SBP1 – Single-stranded nucleic acid-binding protein in Saccharomyces cerevisiae [P10080]

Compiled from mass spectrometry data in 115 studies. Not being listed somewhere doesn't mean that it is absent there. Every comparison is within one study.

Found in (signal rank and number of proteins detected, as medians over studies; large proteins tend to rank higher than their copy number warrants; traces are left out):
• colonies	rank 100 of 2500 (1 study)
• meiotic cells	rank 320 of 2600 (1 study)
• cultured cells	rank 340 of 2800 (96 studies, middle half 250 to 430)
• yeast bread (Triticum aestivum with Saccharomyces cerevisiae)	rank 630 of 1400 (1 study)

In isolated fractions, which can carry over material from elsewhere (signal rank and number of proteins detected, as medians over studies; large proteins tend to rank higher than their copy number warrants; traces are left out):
• cultured cells, 6,000 g pellet	rank 100 of 4000 (1 study)
• cultured cells, 12,000 g pellet	rank 120 of 3600 (1 study)
• cultured cells, 1,000 g pellet	rank 130 of 3900 (1 study)
• cultured cells, 3,000 g pellet	rank 140 of 3900 (1 study)
• cultured cells, 24,000 g pellet	rank 150 of 3400 (1 study)
• cultured cells, 78,000 g pellet	rank 200 of 2800 (1 study)
• cultured cells, polysome fraction F2 (disomes)	rank 160 of 920 (1 study)
• cultured cells, polysome fraction F4	rank 160 of 810 (1 study)
• cultured cells, insoluble fraction	rank 320 of 3000 (2 studies, 280 to 350)
• cultured cells, polysome fraction F3	rank 180 of 840 (1 study)
• cultured cells, heavy polysome fraction F5	rank 170 of 680 (1 study)
• cultured cells, mitochondria	rank 390 of 3500 (2 studies, 240 to 530)
• cultured cells, monosome fraction F1	rank 220 of 1000 (1 study)
• cultured cells, soluble fraction	rank 340 of 2200 (4 studies, 250 to 520)
• cultured cells, vacuoles	rank 360 of 2000 (2 studies, 190 to 540)
• cultured cells, cytosol	rank 460 of 2600 (1 study)
• cultured cells, chromatin	rank 640 of 4300 (2 studies, 560 to 710)
• cultured cells, nucleus	rank 590 of 3400 (2 studies, 470 to 700)
• cultured cells, crude membranes	rank 700 of 3500 (1 study)

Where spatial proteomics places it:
• cytosol	yeast cells

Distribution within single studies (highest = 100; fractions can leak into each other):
• fractions of cultured cells: whole 100, crude membranes 41, carbonate-washed membranes 11, ER membranes, Rtn1 immunoisolation 6
• fractions of cultured cells: 1,000 g pellet 100, 3,000 g pellet 98, 6,000 g pellet 94, 12,000 g pellet 77, down to cytosol 13

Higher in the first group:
• Saccharomyces cerevisiae chemostat cultures at dilution rate 0.2 per hour | nitrogen limitation (C/N 30) vs carbon limitation | 1.4x (n=2)
• Saccharomyces cerevisiae chemostat cultures at dilution rate 0.2 per hour | nitrogen limitation (C/N 50) vs carbon limitation | 1.8x (n=2)
• mitochondria isolated from Saccharomyces cerevisiae YPH499 cells | 37 °C vs 23 °C in wild type | 1.8x (n=4)

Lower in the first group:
• Saccharomyces cerevisiae cells | 42 °C for 60 min vs 25 °C, wild type | 1.8x (n=3)
• Saccharomyces cerevisiae cells | 42 °C for 60 min vs 25 °C, Hsf1-depleted Msn2/4-deleted cells | 2x (n=3)
• Saccharomyces cerevisiae cells | Hsf1 depletion with Msn2/Msn4 deletion vs wild type, at 37 °C for 60 min | 1.8x (n=3)
• Saccharomyces cerevisiae cells | 2 h recovery vs YPE growth, wild type | 1.6x (n=3)

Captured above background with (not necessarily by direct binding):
• pull-downs with DNA baits from soluble protein extracts of wild-type Saccharomyces cerevisiae cells | telomeric DNA bait vs control DNA bait pull-down | 2.6x (n=4)
• TAP-tag purifications from Saccharomyces cerevisiae cells vs total protein extract of Saccharomyces cerevisiae cells | Dhh1-TAP pull-down vs total extract | 22x (n=3)
• anti-Myc pull-downs from Saccharomyces cerevisiae cells | Myc-tagged N-terminal deletion Stm1 pull-down vs control pull-down | quantified only in Stm1 deltaN (n=3)
• anti-FLAG pull-downs from Saccharomyces cerevisiae cells | FLAG-tagged Jlp2 pull-down vs HA-tagged Jlp2 control | 6.9x (n=4)

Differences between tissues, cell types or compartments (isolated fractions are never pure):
• Saccharomyces cerevisiae cells expressing Elo3 bait grown in SCD complete medium | Elo3-isolated ER membranes vs whole cell lysate | 19x lower (n=3)
• Saccharomyces cerevisiae cells expressing Rtn1 bait grown in SCD complete medium | Rtn1-isolated ER membranes vs whole cell lysate | 9.1x lower (n=3)

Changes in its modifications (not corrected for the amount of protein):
• S184 phosphorylation (P10080): Saccharomyces cerevisiae cells grown in SD medium | 8 days of starvation vs exponential growth, both untreated | quantified only in day 8 untreated (n=3)
• S233 phosphorylation (P10080): Saccharomyces cerevisiae BY4741 cells | starvation vs exponential growth | 5.7x higher (n=2)
• S289 phosphorylation (P10080): Saccharomyces cerevisiae BY4741 cells | starvation vs exponential growth | 3.1x higher (n=2)
• T119 phosphorylation (P10080): Saccharomyces cerevisiae wild-type cells grown in synthetic dextrose complete medium | nitrogen starvation vs exponential growth, wild type | 1.7x higher (n=6)
• T230 phosphorylation (P10080): Saccharomyces cerevisiae cells grown in synthetic dextrose complete medium | rapamycin for 1 h vs untreated, in npr1 deletion cells | 1.8x higher (n=3)
• T287 phosphorylation (P10080): Saccharomyces cerevisiae BY4741 cells | starvation vs exponential growth | 5x higher (n=2)
• T91 phosphorylation (P10080): Saccharomyces cerevisiae cells grown in synthetic dextrose complete medium | rapamycin for 1 h vs untreated, in npr1 deletion cells | 1.7x higher (n=3)
• T91 phosphorylation (P10080): Saccharomyces cerevisiae cells grown in SD medium | 8 days of starvation vs exponential growth, both untreated | quantified only in day 8 untreated (n=3)
• T91 phosphorylation (P10080): Saccharomyces cerevisiae cells grown in SD medium | heat shock vs exponential growth, both untreated | quantified only in heat shock untreated (n=3)